## Rattus norvegicus Rho guanine nucleotide exchange factor 6 (Arhgef6)

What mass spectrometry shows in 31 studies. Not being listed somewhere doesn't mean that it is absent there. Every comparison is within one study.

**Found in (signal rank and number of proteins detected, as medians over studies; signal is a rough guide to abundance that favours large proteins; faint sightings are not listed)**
- NR8383 cells — no. 840 of 6000 (1 study)
- spermatids — no. 980 of 4200 (1 study)
- testis — no. 930 of 3000 (4 studies, 620 to 1000)
- thymus — no. 1100 of 3800 (1 study)
- cardiac fibroblasts — no. 1000 of 2800 (1 study)
- spermatocytes — no. 1500 of 4300 (1 study)
- glomerulus — no. 1900 of 6200 (1 study)
- spleen — no. 1300 of 2600 (1 study)
- lung — no. 2400 of 7600 (2 studies, 1700 to 3000)
- kidney — no. 2400 of 6200 (2 studies, 1900 to 2800)
- heart — no. 2300 of 5700 (2 studies, 1900 to 2700)
- cardiomyocytes — no. 2000 of 4200 (2 studies, 1600 to 2400)
- cerebral cortex — no. 2100 of 3900 (1 study)
- spinal cord — no. 2700 of 6200 (3 studies, 1900 to 3300)
- bone marrow mesenchymal stromal cells — no. 3400 of 7300 (1 study)
- lateral septum — no. 2500 of 3800 (1 study)
- Sertoli cells — no. 2800 of 4400 (1 study)
- kidney tubules — no. 3300 of 5900 (1 study)
- neurointermediate lobe of pituitary — no. 3900 of 7800 (1 study)
- hippocampus — no. 3500 of 5600 (3 studies, 2900 to 3700)
- left ventricle — no. 3600 of 5400 (1 study)
- right atrium — no. 3900 of 5700 (1 study)
- INS-1E cells — no. 6900 of 10000 (1 study)

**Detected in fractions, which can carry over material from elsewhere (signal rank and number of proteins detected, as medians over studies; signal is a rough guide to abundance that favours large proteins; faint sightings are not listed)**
- spermatids, manchette — no. 120 of 1700 (1 study)
- L6 myoblasts, membranes — no. 1500 of 6200 (1 study)

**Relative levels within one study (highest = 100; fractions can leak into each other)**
- testis 100, spleen 37, heart 29, lung 16
- testis 100, lung 48, skeletal muscle 43, kidney 24

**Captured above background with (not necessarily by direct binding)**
- AKAP2 immunoprecipitation vs control IgG — anti-AKAP2 immunoprecipitations from primary rat cardiac fibroblasts — quantified only in AKAP2 IP (n=3)

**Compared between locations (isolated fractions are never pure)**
- cardiac fibroblasts vs cardiomyocytes — Rattus norvegicus — 1.9× higher (n=3)
- defect callus with scaffold vs contralateral bone, diabetic rats, 21 days — femoral bone tissue of rats — 1.4× lower (n=4)
- tubules vs glomeruli, after ex vivo perifusion — Rattus norvegicus — 3.7× lower (n=3)
- lung vs kidney — Rattus norvegicus — 1.9× higher (n=4)
- leg muscle vs kidney — Rattus norvegicus — 2× higher (n=4)
- testis vs liver, both fresh frozen — Rattus norvegicus — quantified only in testis frozen (n=4)
- testis vs kidney — Rattus norvegicus — 4.4× higher (n=4)

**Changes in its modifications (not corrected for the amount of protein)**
- S552 phosphorylation (Q5XXR3): aripiprazole vs untreated — differentiated rat L6 myotubes — 2.6× higher (n=4)
- S640 phosphorylation (Q5XXR3): TPA vs untreated — differentiated rat L6 myotubes — 2× higher (n=3)
- S640 phosphorylation (Q5XXR3): hyperosmotic stress vs untreated — differentiated rat L6 myotubes — 4.1× higher (n=3)
- S680 phosphorylation (Q5XXR3): DNP vs untreated — differentiated rat L6 myotubes — 2.4× higher (n=4)
- S680 phosphorylation (Q5XXR3): TPA vs untreated — differentiated rat L6 myotubes — 1.9× higher (n=3)
- S680 phosphorylation (Q5XXR3): hyperosmotic stress vs untreated — differentiated rat L6 myotubes — 2.7× higher (n=3)
- S765 phosphorylation (Q5XXR3): hyperosmotic stress vs untreated — differentiated rat L6 myotubes — 3.1× lower (n=3)
- S766 phosphorylation (Q5XXR3): hyperosmotic stress vs untreated — differentiated rat L6 myotubes — 3.1× lower (n=3)